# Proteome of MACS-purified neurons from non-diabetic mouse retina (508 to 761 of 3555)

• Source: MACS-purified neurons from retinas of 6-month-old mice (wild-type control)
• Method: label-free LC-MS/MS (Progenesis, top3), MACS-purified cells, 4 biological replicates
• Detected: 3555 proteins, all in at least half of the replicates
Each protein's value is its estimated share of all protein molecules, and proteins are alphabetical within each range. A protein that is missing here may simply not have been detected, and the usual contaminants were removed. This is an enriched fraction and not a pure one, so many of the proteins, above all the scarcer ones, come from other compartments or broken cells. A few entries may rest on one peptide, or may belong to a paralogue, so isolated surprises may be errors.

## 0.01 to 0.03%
Gene,Description,Organism
2700060E02RIK,,
AAK1,,
AARS,,
ABCB7,,
ACAD8,,
ACAD9,,
ACTN1,,
ACTR10,,
ACTR3,,
ADD3,,
ADSL,,
AK2,,
AKR1A1,,
AKR1B3,,
AKR1E1,,
ALDH3A2,,
AP3D1,,
APMAP,Apmap,
APOO,,
APOOL,Apool,
ARF5,,
ARL6IP5,,
ARRB1,,
ASL,,
ASNA1,,
ASS1,,
ATP2B4,,
ATP6AP1,,
ATP6AP2,,
ATP8A2,,
BBS5,,
BBS7,,
BBS9,,
BCAP31,,
BCAT1,,
BLMH,,
BLVRA,Blvra,
CADM3,,
CALB2,,
CAPZA1,Capza1,
CAR14,,
CCAR2,,
CCT3,,
CDC37,,
CDIPT,Cdipt,
CDS1,,
CDS2,,
CISD2,,
CMAS,,
CNRIP1,Cnrip1,
COL4A3,,
COPS2,,
COPS4,,
COPS5,,
COPS6,,
CPOX,,
CPT2,,
CSMD1,,
CSNK1G3,,
CTBP1,,
CUL5,,
CUTC,,
CYB5R3,,
D10JHU81E,,
DCPS,,
DCTN1,,
DDAH1,,
DDB1,,
DGKE,,
DNAJC11,Dnajc11,
DPP6,,
DPYSL4,Dpysl4,
DPYSL5,Dpysl5,
DYNC1I2,,
DYNC2H1,,
DYNLL1,Dynll1,
ECHS1,,
ECI1,,
EEF1A2,,
EFTUD2,Eftud2,
EIF2S1,,
EIF3B,,
EIF4A1,,
EIF4A3,,
ELMOD2,Elmod2,
ENOPH1,Enoph1,
FARSB,Farsb,
FDPS,,
FEN1,,
FKBP4,,
FSCN1,,
FUNDC2,Fundc2,
G6PDX,,
GAD1,,
GAD2,,
GM10036,,
Gm20390,Nucleoside diphosphate kinase,Phodopus roborovskii
GNA11,,
GNAT2,,
GNB2L1,,
GNPDA2,Gnpda2,
GPR37,,
GPS1,,
GSPT1,,
GUCA1A,,
GUCY2F,,
GYK,,
HADHA,Hadha,
HIST1H3G,,
HMGA1-RS1,,
HMGB2,,
HMGN1,,
HNRNPA1,Hnrnpa1,
HNRNPC,Hnrnpc,
HNRNPUL2,Hnrnpul2,
HSD17B12,,
HYOU1,,
IDH2,,
IPO7,,
ISOC1,,
ISOC2A,,
ITPA,,
KARS,,
KPNA3,,
KPNB1,,
LAMP5,,
LANCL2,Lancl2,
LMAN1,,
LMNB1,,
LRPPRC,Lrpprc,
MAGOH,Magoh,
MAOA,,
MAP3K15,,
MAPRE3,Mapre3,
MARC2,,
MARCH5,March5,
MATR3,,
MCU,,
MECR,,
MT-ND5,,
MTA2,,
MTCH2,,
NAE1,,
NCKAP1,Nckap1,
NDRG2,,
NDUFA11,Ndufa11,
NDUFA5,Ndufa5,
NDUFA6,Ndufa6,
NDUFA8,Ndufa8,
NDUFB2,Ndufb2,
NDUFB7,Ndufb7,
NDUFV2,Ndufv2,
NEB,,
NT5E,,
OTUB1,,
OXR1,,
PA2G4,,
PABPC1,Pabpc1,
PARP1,,
PCBP1,,
PCBP3,,
PCYOX1,Pcyox1,
PDE4D,,
PDE6C,,
PDE6D,,
PDIA6,,
PEBP1,,
PFKM,,
PFN1,,
PFN2,,
PGLS,,
PHYHIPL,Phyhipl,
PITPNA,Pitpna,
PON1,,
PPID,,
PPP2R1B,,
PPP2R5E,,
PPP5C,,
PPT1,,
PRKAR1A,Prkar1a,
PRMT1,,
PROM1,,
PSMA4,,
PSMA7,,
PSMB7,,
PSMD1,,
PSMD11,,
PSMD6,,
PTBP2,,
PURA,,
RAB10,,
RAB18,,
RAB5B,,
RAB6A,,
RAB6B,,
RAB7,,
RALA,,
RAP1B,,
REEP5,,
RGS9BP,,
RHOT2,,
RNASEK,Rnasek,
RNH1,,
RPL10A,,
RPL18,,
RPL35A,,
RPL5,,
RPL9,,
RPLP0,,
RPS17,,
RPS3A1,,
RPS5,,
RPS8,,
RTN1,,
SCAMP1,Scamp1,
SDHB,,
SDHC,,
SEC14L2,,
SEPT8,,
SF3B3,,
SFXN1,,
SFXN5,,
SLC1A2,,
SLC25A43,,
SLC30A9,,
SLC38A3,,
SLC3A2,,
SND1,,
SNRPD1,Snrpd1,
SPR,,
SRRT,,
STOML2,Stoml2,
SUCLG1,Suclg1,
SURF4,,
SYN1,,
TBCB,,
THUMPD1,Thumpd1,
TM9SF2,,
TM9SF3,,
TMED2,,
TMED7,,
TMED9,,
TMEM261,Transmembrane protein 261,Heterocephalus glaber
TMEM35,,
TOP2B,,
TSFM,,
TSTA3,,
TUBA4A,,
TULP1,,
UBE2M,,
UBE2V1,,
UBE2V2,,
USP14,,
VAPA,,